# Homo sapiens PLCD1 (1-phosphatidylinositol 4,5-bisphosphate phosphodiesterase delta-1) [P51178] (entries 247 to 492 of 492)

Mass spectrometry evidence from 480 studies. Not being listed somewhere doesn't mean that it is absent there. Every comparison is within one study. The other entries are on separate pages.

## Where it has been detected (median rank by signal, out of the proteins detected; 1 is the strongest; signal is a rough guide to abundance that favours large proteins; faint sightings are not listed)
liver: #3500 of 5800 (8 studies, middle half 2700 to 3600)
colorectal tumor: #4600 of 10000 (1 study)
pancreas: #3700 of 6300 (2 studies, 3500 to 3900)
embryoid bodies: #3900 of 7200 (1 study)
sperm: #3800 of 6800 (2 studies, 2600 to 5000)
HFFF-TERT fibroblasts: #3900 of 6900 (2 studies, 3800 to 3900)
naive T cells: #3400 of 5400 (1 study)
germinal vesicle oocytes: #3600 of 6000 (1 study)
KM12C cells: #3900 of 6800 (1 study)
microglia: #4000 of 7200 (1 study)
Huh7 cells: #4500 of 9000 (4 studies, 3700 to 5600)
liver sinusoidal endothelial cells: #3900 of 6800 (1 study)
A549 cells: #4200 of 7900 (3 studies, 3500 to 5700)
T47D cells: #4000 of 6900 (1 study)
CD4+CCR6- T cells: #3400 of 5000 (1 study)
enteroids: #3900 of 6300 (1 study)
tumor: #3800 of 6200 (1 study)
SW480 cells: #4500 of 8500 (3 studies, 3900 to 5900)
LS180 cells: #5100 of 11000 (1 study)
anterior lens capsule: #3600 of 5500 (1 study)
MDA-MB-231 cells: #4100 of 7000 (9 studies, middle half 3200 to 4800)
hepatocytes: #3500 of 5200 (2 studies, 3500 to 3600)
colon organoids: #4300 of 7500 (1 study)
2-cell embryo: #3900 of 6100 (1 study)
iPSC-derived cardiac cells: #4100 of 6800 (1 study)
SH-SY5Y cells: #4700 of 8700 (5 studies, 4000 to 5700)
soleus muscle: #3800 of 5800 (1 study)
liver spheroids: #3900 of 5900 (1 study)
telencephalic organoids: #3900 of 5900 (1 study)
PSN1 cells: #4900 of 8900 (1 study)
pancreatic neuroendocrine neoplasm: #4300 of 7000 (1 study)
fibroblasts (Homo sapiens with Human betaherpesvirus 5): #4300 of 6900 (1 study)
HCT116 cells: #4800 of 8300 (2 studies, 2500 to 7000)
HEK293 cells: #4400 of 7100 (2 studies, 4100 to 4800)
iPSC-derived macrophages: #5000 of 9100 (1 study)
HEK293T cells: #4300 of 6800 (2 studies, 3100 to 5600)
dermal microvascular endothelial cells: #4300 of 6500 (1 study)
PC-3 cells: #4600 of 7500 (3 studies, 3200 to 4800)
cardiac endothelial cells: #4900 of 8400 (1 study)
ovarian clear cell carcinoma cells: #4200 of 6100 (1 study)
liver metastasis: #4500 of 7000 (1 study)
U2OS cells: #4600 of 7400 (7 studies, 820 to 5500)
GSC456 glioblastoma stem cells: #4500 of 7000 (1 study)
KCNR cells: #5100 of 8700 (1 study)
HUVEC: #4800 of 7300 (2 studies, 4200 to 5300)
MM.1S cells: #5200 of 8300 (1 study)
NCI-H929 cells: #5300 of 8500 (1 study)
giant cell tumor of bone cells: #4900 of 7000 (1 study)
LX-2 cells: #5000 of 7300 (2 studies, 4900 to 5100)
HMC3 cells: #5300 of 8100 (2 studies, 5100 to 5400)
endothelial colony forming cells: #5400 of 8300 (1 study)
HT-29 cells: #5400 of 8300 (2 studies, 4800 to 6100)
liver endothelial cells: #5500 of 8400 (1 study)
lung endothelial cells: #5700 of 8500 (1 study)
aortic endothelial cells: #5800 of 8600 (1 study)
trophectoderm-like cells: #5800 of 8600 (1 study)
MDA-MB-468 cells: #6600 of 11000 (1 study)
1321N1 cells: #6700 of 11000 (1 study)
SK-MEL-28 cells: #6900 of 11000 (1 study)

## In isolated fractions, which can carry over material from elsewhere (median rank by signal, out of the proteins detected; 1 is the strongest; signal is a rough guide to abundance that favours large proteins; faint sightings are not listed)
HIPEC cells, extracellular vesicles: #290 of 2200 (1 study)
iPSC-derived astrocytes, extracellular vesicles: #380 of 3600 (1 study)
urine, extracellular vesicles: #230 of 1200 (2 studies, 190 to 270)
spinal cord, synaptoneurosomes: #600 of 5500 (1 study)
virions (Human betaherpesvirus 5 with Homo sapiens): #460 of 2800 (1 study)
white matter, extracellular vesicles: #520 of 3500 (1 study)
HIPEC cells, extracellular vesicles (Homo sapiens with Human betaherpesvirus 5): #430 of 2300 (1 study)
retinal pigment epithelium, mitochondria-enriched fraction: #650 of 4100 (1 study)
amniotic fluid, extracellular vesicles: #600 of 3400 (3 studies, 560 to 1200)
iPSC-derived astrocytes, extracellular vesicles (Homo sapiens with JC polyomavirus): #650 of 3600 (1 study)
retina, lysis buffer extract: #850 of 4400 (1 study)
retina, RIPA buffer extract: #870 of 4600 (1 study)
angular gyrus, Sarkosyl-soluble fraction: #820 of 4000 (1 study)
ascites, extracellular vesicles: #640 of 2400 (2 studies, 500 to 770)
plasma cells, cell surface: #890 of 3500 (1 study)
angular gyrus, sarkosyl-insoluble fraction: #1400 of 7500 (1 study)
K562 cells, lysosomal insoluble fraction: #1000 of 3600 (1 study)
cerebral cortex, synaptoneurosomes: #1300 of 5400 (1 study)
engineered vascular tissue, ECM-enriched extract (guanidine): #1600 of 7800 (1 study)
engineered vascular tissue, soluble extract: #1900 of 8100 (1 study)

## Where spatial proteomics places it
cytosol: NCI-H2009 cells, SGBS adipocytes, SGBS preadipocytes
cytoplasm: MRC-5 cells, fibroblasts

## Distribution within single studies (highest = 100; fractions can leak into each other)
thyroid cancer cells 100, pleura cancer cell lines 80, central nervous system cancer cell lines 52, liver cancer cell lines 43, down to haematopoietic and lymphoid cancer cell lines 19
SK-BR-3 cells 100, HCC1569 cells 40, HCC70 cells 37, LCC2 cells 25, down to HCC1187 cells 18
HCC38 cells 100, HCC1143 cells 55, HCC1419 cells 35, T47D cells 27, down to CAL-51 cells 17
foreskin fibroblasts 100, embryoid bodies 47, induced pluripotent stem cells 24
foreskin fibroblasts 100, embryoid bodies 78, embryonic stem cells 50
foreskin fibroblasts 100, embryoid bodies 48, embryonic stem cells 41
PEER cells 100, KOPN-8 cells 89, BE-13 cells 84, COG-LL-394h cells 81, down to HPB-ALL cells 24
KYSE-270 cells 100, COR-L24 cells 78
foreskin fibroblasts 100, 2102Ep cells 5
fractions of trophectoderm stem cells: extracellular vesicles 100
adipocytes 100, white adipose tissue 70, stromal vascular fraction 30
K562 cells 100, LPS141 cells 29, MCF7 cells 27, Jurkat cells 17, down to NCI-H1975 cells 14
fractions of neural stem cells: cytosol 100, whole 82, nucleus 37

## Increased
gefitinib (48 h) vs untreated, both with control siRNA [human A431 epidermoid carcinoma cells]: 1.3-fold (n=3)
c9+FTLD-TDP vs healthy control [brain tissue from human donors]: 1.9-fold (n=10)
day 43 vs day 0 of differentiation [human cerebral organoids derived from stem cells]: 1.5-fold (n=4)
day 70 vs day 0 of differentiation [human cerebral organoids derived from stem cells]: 1.7-fold (n=4)
day 120 vs day 0 of differentiation [human cerebral organoids derived from stem cells]: 1.8-fold (n=4)
cortical organoids (IDMA medium) vs undifferentiated iPSCs [10-week cortical organoids differentiated from human induced pluripotent stem cells vs human induced pluripotent stem cells (UCLiOO017-A-1 line)]: 1.8-fold (n=3)
cortical organoids (BrainPhys medium) vs undifferentiated iPSCs [10-week cortical organoids differentiated from human induced pluripotent stem cells vs human induced pluripotent stem cells (UCLiOO017-A-1 line)]: 2.3-fold (n=3)
Torin vs DMSO [cultured human cells (FamB set)]: 1.3-fold (n=4)
conversion into adipocyte-like cells vs non-converted fibroblasts [normal human dermal fibroblasts cultured in vitro]: 1.8-fold (n=6)
14 days of differentiation (PBS) vs undifferentiated [human neural stem cells differentiated in culture for 14 days vs human neural stem cells in culture]: 2.4-fold (n=3)
30 days of differentiation vs undifferentiated stem cells [human neocortex-derived neuroepithelial stem cell cultures]: 2.9-fold (n=3)
60 days of differentiation vs undifferentiated stem cells [human neocortex-derived neuroepithelial stem cell cultures]: 6-fold (n=3)
90 days of differentiation vs undifferentiated stem cells [human neocortex-derived neuroepithelial stem cell cultures]: 7-fold (n=3)
120 days of differentiation vs undifferentiated stem cells [human neocortex-derived neuroepithelial stem cell cultures]: 7.8-fold (n=2)
embryoid bodies vs iPSCs [embryoid bodies differentiated from human hi12 iPSCs vs human hi12 induced pluripotent stem cells]: 1.8-fold (n=3)
embryoid body differentiation vs undifferentiated stem cells [embryoid bodies differentiated from human H9 embryonic stem cells vs human H9 embryonic stem cells]: 1.5-fold (n=3)
eosinophilic esophagitis vs healthy control [esophageal epithelial biopsies from adults]: 4.3-fold (n=10)
5 µM FRB44 vs untreated [patient-derived GNS166 glioma stem cells cultured as adherent neural stem cell cultures]: 3.3-fold (n=4)
5 µM FRB56 vs untreated [patient-derived GNS166 glioma stem cells cultured as adherent neural stem cell cultures]: 3.6-fold (n=4)
auxin-induced UPF1 depletion (18 h) vs DMSO [human HCT116 cells with auxin-inducible degron-tagged UPF1]: 1.6-fold (n=5)
PHD2 and GSTP1 double knockout vs control [human HT29 colorectal cancer cells]: 1.8-fold (n=3)
serum starvation (0.01% FBS, 1 day) vs complete medium [proliferative early-passage human IMR90 lung fibroblasts]: 1.9-fold (n=3)
induced hepatocytes vs iPSCs, both control [induced hepatocytes differentiated from human iPSCs in culture vs human induced pluripotent stem cells]: 11-fold (n=5)
Ngn2-induced neurons (18 days) vs hiPSCs [human hiPSC-derived Ngn2-induced neurons vs human hiPSCs]: 5.7-fold (n=2)
day 2 vs day 0 of neuronal differentiation [H9 human embryonic stem cells differentiating into induced neurons by NGN2 induction]: 1.4-fold (n=2)
day 4 vs day 0 of neuronal differentiation [H9 human embryonic stem cells differentiating into induced neurons by NGN2 induction]: 2.8-fold (n=2)
day 6 vs day 0 of neuronal differentiation [H9 human embryonic stem cells differentiating into induced neurons by NGN2 induction]: 3.5-fold (n=2)
day 8 vs day 0 of neuronal differentiation [H9 human embryonic stem cells differentiating into induced neurons by NGN2 induction]: 4.1-fold (n=2); this study has 2 more such comparisons
day 17 of differentiation vs day 0 [human induced pluripotent stem cells differentiated into keratinocytes in culture]: 7.2-fold (n=5)
day 3 of neuronal differentiation vs undifferentiated iPSCs [human KOLF2.1J iPSCs differentiated into neurons in culture]: 2-fold (n=5)
day 7 of neuronal differentiation vs undifferentiated iPSCs [human KOLF2.1J iPSCs differentiated into neurons in culture]: 4.5-fold (n=5)
day 10 of neuronal differentiation vs undifferentiated iPSCs [human KOLF2.1J iPSCs differentiated into neurons in culture]: 4-fold (n=5)
day 14 of neuronal differentiation vs undifferentiated iPSCs [human KOLF2.1J iPSCs differentiated into neurons in culture]: 3.9-fold (n=5); this study has 2 more such comparisons
day 4 of differentiation vs day 0 iPSCs [human Ff-I01 iPSCs differentiated into hepatocyte-like cells in 2D culture]: 2.3-fold (n=2)
day 7 of differentiation vs day 0 iPSCs [human Ff-I01 iPSCs differentiated into hepatocyte-like cells in 2D culture]: 2.1-fold (n=3)
day 9 of differentiation vs day 0 iPSCs [human Ff-I01 iPSCs differentiated into hepatocyte-like cells in 2D culture]: 4-fold (n=3)
day 11 of differentiation vs day 0 iPSCs [human Ff-I01 iPSCs differentiated into hepatocyte-like cells in 2D culture]: 5.4-fold (n=3); this study has 3 more such comparisons
CDS2 knockout vs control sgRNA [human K562 leukemia cells]: 1.9-fold (n=4)
LIN28A overexpression vs empty vector [human K562 cells stably transduced with a lentiviral vector]: 1.3-fold (n=3)
differentiation day 4 (96 h) vs proliferating myoblasts (day -1) [immortalized human KM155C25 skeletal muscle satellite cells]: 1.3-fold (n=3)
TGF-β1 vs untreated [conditioned medium of human LX-2 hepatic stellate cell line]: 1.6-fold (n=4)
long-term estrogen-deprived (LTED) cells in their own estrogen-free medium vs parental cells in normal medium [human MCF7 breast cancer cells]: 2.3-fold (n=3)
CD44 siRNA knockdown vs control [human MDA-MB-231 breast cancer cells]: 1.3-fold (n=3)
palbociclib (7 days) vs DMSO, in serum-containing medium [human MDA-MB-231 breast cancer cells]: 1.8-fold (n=2)
palbociclib (7 days) vs DMSO, serum-free medium for the last 24 h [human MDA-MB-231 breast cancer cells]: 1.6-fold (n=3)
M1 polarization (LPS + IFN-gamma) vs M2 polarization (IL-4 + IL-13) [in vitro polarized macrophages derived from blood monocytes of healthy donors]: 4.8-fold (n=3)
day 10 vs day 1 of differentiation, with IGF1 [primary human myotubes differentiated in culture from skeletal muscle myoblasts in serum-free medium]: 2.1-fold (n=4)
day 59 duct-like organoids vs day 13 pancreatic progenitors [pancreatic cells differentiated in vitro from human embryonic stem cell line HUES8]: 2.2-fold (n=3)
5 uM brequinar (24 h) vs DMSO [human PaTu-8902 pancreatic cancer cells]: 1.5-fold (n=3)
5 uM brequinar (24 h) vs DMSO [human PaTu-8988T pancreatic cancer cells]: 2.1-fold (n=3)
day 3 vs day 0 of neuronal induction, 2D culture [human ReNcell neural stem cells differentiated into neurons]: 3.5-fold (n=2)
day 8 vs day 0 of neuronal induction, 2D culture [human ReNcell neural stem cells differentiated into neurons]: 7-fold (n=2)
day 18 vs day 0 of neuronal induction, 2D culture [human ReNcell neural stem cells differentiated into neurons]: 6.3-fold (n=2)
day 3 vs day 0 of neuronal induction, 3D culture [human ReNcell neural stem cells differentiated into neurons]: 2.6-fold (n=2); this study has 2 more such comparisons
CTCF degradation by IAA (48 h) vs untreated [human SEM B-cell acute lymphoblastic leukemia cells carrying an auxin-inducible degron on CTCF]: 1.4-fold (n=3)
retinoic acid (7 days) vs vehicle [human SH-SY5Y neuroblastoma cells]: quantified only in RA 7 d (n=3)
heterozygous USP7 knockout vs wild type, undifferentiated [human SH-SY5Y neuroblastoma cells]: 2.6-fold (n=3)
FT671 vs DMSO, undifferentiated [human SH-SY5Y neuroblastoma cells]: 2.4-fold (n=3)
retinoic acid in 10% FBS for 6 days vs undifferentiated [human SH-SY5Y neuroblastoma cells]: 3.3-fold (n=3)
retinoic acid then retinoic acid plus TPA in 10% FBS for 6 days vs undifferentiated [human SH-SY5Y neuroblastoma cells]: 4.7-fold (n=3)
retinoic acid in 3% FBS for 6 days vs undifferentiated [human SH-SY5Y neuroblastoma cells]: 3.3-fold (n=3)
retinoic acid then retinoic acid plus TPA in 3% FBS for 6 days vs undifferentiated [human SH-SY5Y neuroblastoma cells]: 4-fold (n=3)
4 days vs 0 min of differentiation [human pluripotent stem cells differentiating into cerebral organoids]: 1.7-fold (n=4)
8 days vs 0 min of differentiation [human pluripotent stem cells differentiating into cerebral organoids]: 1.6-fold (n=4)
hypoxia vs normoxia, both at pH 6.4 [human SW1222 colorectal cancer cells]: 1.6-fold (n=3)
acidic pH 6.4 vs pH 7.4, both in hypoxia [human SW1222 colorectal cancer cells]: 2-fold (n=3)
semantic dementia vs non-demented controls [laser-microdissected grey matter of temporal cortex from human post-mortem brain]: 2.9-fold (n=22)
early-onset Alzheimer's disease vs age-matched cognitively unimpaired younger controls [post-mortem middle temporal lobe grey matter from human donors]: 2.3-fold (n=11)
late-onset Alzheimer's disease vs age-matched cognitively unimpaired older controls [post-mortem middle temporal lobe grey matter from human donors]: 1.7-fold (n=31)
MVA infection (12 h) vs mock-infected (12 h) [PMA-differentiated human THP-1 macrophages]: 1.5-fold (n=2)
MVA infection with cytosine arabinoside (12 h) vs mock-infected (12 h) [PMA-differentiated human THP-1 macrophages]: 1.4-fold (n=2)
Nutlin-3a (24 h) vs DMSO, in parental cells [human U2OS osteosarcoma cells]: 1.7-fold (n=10)
Nutlin-3a (24 h) vs DMSO, in RFX7 knock-out cells [human U2OS osteosarcoma cells]: 1.7-fold (n=10)
MS chronic inactive lesion vs control white matter [laser-microdissected formalin-fixed post-mortem human brain tissue]: 5.7-fold (n=3)
aging vs control [human WI-38 fibroblast cells]: 1.6-fold

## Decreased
22Rv1 prostate cancer cells vs benign RWPE-1 cells, both in MEM [human 22Rv1 prostate cancer cells vs human RWPE-1 benign prostate epithelial cells]: 3.5-fold (n=3)
adrenocortical tumour vs normal adrenal tissue [adrenal gland tissue from children]: 2.5-fold (n=32)
HIV-1 and SARS-CoV-2 co-infection vs mock [primary human brain astrocytes cultured from healthy cortical tissue]: 1.4-fold (n=3)
triple-negative breast tumor vs matched adjacent non-tumor tissue [surgically resected breast tissue from patients with triple-negative breast cancer]: 2.7-fold (n=9)
TNFa-mix vs untreated [human Caco-2 cells]: 1.5-fold (n=6)
alpha variant SARS-CoV-2 (7 days) vs not infected [human Calu-3 lung adenocarcinoma cells]: 1.3-fold (n=3)
colon tumour vs non-tumour mucosa [extracellular vesicles isolated from the interstitium of human colon tissue]: 3.5-fold (n=10)
primary colorectal cancer tumour vs normal colon tissue [formalin-fixed paraffin-embedded tissue from colorectal cancer patients]: 2.7-fold (n=16)
colorectal cancer tumor vs adjacent normal tissue [colon tissue from colorectal cancer patients]: 3.2-fold (n=45)
colorectal adenocarcinoma vs matched benign colonic mucosa [colorectal adenocarcinoma tissue of colorectal cancer patients vs colonic mucosa of colorectal cancer patients]: 2.7-fold (n=15)
FBL knockdown vs scrambled control, 48 h [cultured human cells]: 1.9-fold (n=3)
FBL knockdown vs scrambled control, 96 h [cultured human cells]: 1.6-fold (n=3)
active eosinophilic esophagitis vs controls without active disease [esophageal biopsies from people]: 2.1-fold (n=15)
BRG1 knockout after 8 months vs early time point [human HCT116 colorectal cancer cells]: 2.1-fold (n=2)
CB039 (24 h) vs DMSO [human HCT-116 colon cancer cells]: 2.1-fold (n=4)
CB093 (24 h) vs DMSO [human HCT-116 colon cancer cells]: 1.7-fold (n=4)
indisulam (24 h) vs DMSO [human HCT116 cells]: 3.5-fold (n=6)
HNF4A DNA-binding domain deletion vs wild type, at day 9 [hepatic progenitor cells (day 9 of differentiation) derived from human embryonic stem cells]: 1.5-fold (n=4)
HCMV infection (72 h) vs mock, in wild-type cells [human HFF-1 foreskin fibroblasts]: 1.9-fold (n=4)
day 7 of neuronal induction vs undifferentiated iPSCs [human iPSC-derived cells carrying doxycycline-inducible NGN2, cultured feeder-free]: 1.9-fold (n=3)
day 14 of neuronal induction vs undifferentiated iPSCs [human iPSC-derived cells carrying doxycycline-inducible NGN2, cultured feeder-free]: 2.3-fold (n=3)
iPSC 201B7 vs parental dermal fibroblasts [human induced pluripotent stem cells 201B7 vs human dermal fibroblasts HDF1388 in culture]: 7.9-fold (n=3)
aneurysm tissue without thrombus vs control aorta [infrarenal abdominal aorta tissue from human adults]: 4.4-fold (n=5)
Crohn's disease vs healthy control [intestinal biopsies (ileum or colon) from newly diagnosed, treatment-naive patients and healthy controls]: 3.2-fold (n=67)
JC polyomavirus infection (day 14) vs mock infection [small extracellular vesicles from the supernatant of human iPSC-derived astrocytes]: 2.1-fold (n=4)
JC polyomavirus infection (day 21) vs mock infection [small extracellular vesicles from the supernatant of human iPSC-derived astrocytes]: 2.5-fold (n=4)
JC polyomavirus infection (day 28) vs mock infection [small extracellular vesicles from the supernatant of human iPSC-derived astrocytes]: 2.3-fold (n=4)
TNFα and IL-1β stimulation (14 days) vs unstimulated [small extracellular vesicles from the supernatant of human iPSC-derived astrocytes]: 1.8-fold (n=5)
day 60 vs day 5 of maturation, wild type [human iPSC-derived cardiomyocytes]: 3.4-fold (n=3)
passage 0 vs day 17 of differentiation [human induced pluripotent stem cells differentiated into keratinocytes in culture]: 1.9-fold (n=5)
PMA vs untreated, in SNORD98-inactivated cells [human K562 cells with SNORD98 gene inactivated]: 1.5-fold (n=4)
PMA vs untreated, in SNORD91A-inactivated cells [human K562 cells with SNORD91A gene inactivated]: 2.1-fold (n=4)
imatinib-resistant ImR vs parental K562, both drug-free [human K562 chronic myeloid leukemia cells and their imatinib-resistant derivative ImR]: 1.9-fold (n=4)
hepatocellular carcinoma tumor vs adjacent non-tumor tissue [liver tissue from patients with hepatocellular carcinoma]: 2.1-fold (n=124)
LNCaP prostate cancer cells vs benign RWPE-1 cells, both in MEM [human LNCaP prostate cancer cells vs human RWPE-1 benign prostate epithelial cells]: quantified only in RWPE-1 MEM (n=3)
lung tumor vs normal tumor-adjacent tissue [lung tissue of non-small cell lung cancer patients]: 2.2-fold (n=25)
large cell neuroendocrine carcinoma vs adenocarcinoma [early-stage non-small cell lung cancer tumours]: 1.4-fold (n=10)
100 nM crenolanib vs DMSO control [extracellular vesicles secreted by human MOLM-14 acute myeloid leukemia cells]: 3.5-fold (n=3)
10 nM crenolanib plus 50 nM HPI-1 vs DMSO control [extracellular vesicles secreted by human MOLM-14 acute myeloid leukemia cells]: 3.3-fold (n=3)
JNJ-64619178 plus indisulam (96 h) vs DMSO [human PSN1 pancreatic cancer cells]: 1.9-fold (n=8)
48 h after enzymatic dissociation vs undissociated monolayer [human induced pluripotent stem cell-derived retinal pigment epithelium monolayers]: 1.5-fold (n=3)
rosiglitazone vs DMSO (8 days) [in vitro differentiated human SGBS adipocytes]: 1.6-fold (n=3)
temozolomide for 21 days vs untreated [human U251 glioblastoma cells under continuous temozolomide treatment]: 1.7-fold (n=5)
TBXT-inhibiting DARPin D4 vs control DARPin E3_5, both with non-targeting sgRNA [human UM-Chor1 chordoma cells expressing Cas9]: 2.2-fold (n=3)
TBXT-inhibiting DARPin D4 vs control DARPin E3_5, both with IGFBP3 knockout [human UM-Chor1 chordoma cells expressing Cas9]: 2-fold (n=3)
severe obesity vs non-obese controls [visceral abdominal adipose tissue of adults]: 1.6-fold (n=16)

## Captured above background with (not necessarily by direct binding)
nanoparticle set A enrichment vs no nanoparticles [human cerebrospinal fluid peptides in the flow-through of mixed-mode anion exchange glycopeptide enrichment]: quantified only in Nanoparticle A (n=2)
nanoparticle set B enrichment vs no nanoparticles [human cerebrospinal fluid peptides in the flow-through of mixed-mode anion exchange glycopeptide enrichment]: quantified only in Nanoparticle B (n=2)
3D spheres enriched for cancer stem cells vs adherent 2D culture [primary high-grade serous ovarian cancer cells derived from patient ascites and cultured ex vivo]: 1.9-fold (n=10)

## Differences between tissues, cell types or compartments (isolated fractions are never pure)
embryonal carcinoma cells vs foreskin fibroblasts [Homo sapiens]: 13-fold lower (n=3)
primary adipocytes vs stromal vascular fraction [Homo sapiens]: 3-fold higher (n=7)
membrane/organelle fraction vs cytosol, resting cells [Homo sapiens CD4+ T cells]: 2-fold higher (n=3)
isolated cerebral vessels vs bulk cortical tissue [cortical brain tissue of healthy adult humans]: 4.7-fold lower (n=4)
heavy EVs vs small EVs [conditioned medium of human DiFi colorectal cancer cells grown in a 3D hollow-fiber bioreactor]: 12-fold lower (n=4)
non-vesicular fraction vs small EVs [conditioned medium of human DiFi colorectal cancer cells grown in a 3D hollow-fiber bioreactor]: quantified only in Small EVs (n=4)
embryonic stem cells vs foreskin fibroblasts [Homo sapiens]: quantified only in Fibroblasts (n=3)
fibroblasts vs iPSCs [Homo sapiens]: 3.9-fold higher (n=3)
foreskin fibroblasts vs H9 embryonic stem cells [Homo sapiens]: 2-fold higher (n=3)
foreskin fibroblasts vs HS980 embryonic stem cells [Homo sapiens]: 2.5-fold higher (n=3)
yellow vs red HAVOC partition [FFPE IDH-wild-type glioblastoma tissue sections]: 2.4-fold higher (n=3)
hiPS cells vs HEK293 cells, both carrying inducible KRAB-dCas9 [Homo sapiens]: 12-fold higher (n=3)
neurites vs somata, wild-type ZNF804A [Homo sapiens iPSC-derived cortical neurons]: 1.7-fold higher (n=5)
nucleus vs whole cell input [human neural stem cells]: 2-fold lower (n=4)
nucleus vs cytosol [human neural stem cells]: 2.5-fold lower (n=4)
islets vs exocrine tissue, non-pregnant [Homo sapiens]: 1.9-fold lower (n=6)
small extracellular vesicles vs cell lysate [human SW620 colorectal cancer cells]: quantified only in SW620 sEV (n=3)
large extracellular vesicles vs cell lysate [human SW620 colorectal cancer cells]: quantified only in SW620 lEV (n=3)
extracellular vesicles vs whole cell lysate [Homo sapiens trophectoderm stem cells]: quantified only in EVs (n=6)
visceral vs subcutaneous adipose tissue [Homo sapiens]: 1.8-fold lower (n=32)
whole adipose tissue vs stromal vascular fraction [Homo sapiens]: 2.2-fold higher (n=7)

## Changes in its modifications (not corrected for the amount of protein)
S460 phosphorylation (P51178): 2 µM rosiglitazone vs solvent control [differentiated human SGBS adipocytes at day 12]: 2.2-fold higher (n=4)
S460 phosphorylation (P51178): differentiated adipocytes (solvent) vs preadipocytes [differentiated human SGBS adipocytes at day 12 vs human SGBS preadipocytes]: 5.6-fold higher (n=4)
S460 phosphorylation (P51178): 4 days vs 0 min of differentiation [human pluripotent stem cells differentiating into cerebral organoids]: 1.3-fold higher (n=4)
S460 phosphorylation (P51178): 8 days vs 0 min of differentiation [human pluripotent stem cells differentiating into cerebral organoids]: 1.5-fold higher (n=4)
T457 phosphorylation (P51178): differentiated adipocytes (solvent) vs preadipocytes [differentiated human SGBS adipocytes at day 12 vs human SGBS preadipocytes]: quantified only in solvent (n=4)
T457 phosphorylation (P51178): 4 days vs 0 min of differentiation [human pluripotent stem cells differentiating into cerebral organoids]: 1.4-fold higher (n=4)
T457 phosphorylation (P51178): 8 days vs 0 min of differentiation [human pluripotent stem cells differentiating into cerebral organoids]: 1.5-fold higher (n=4)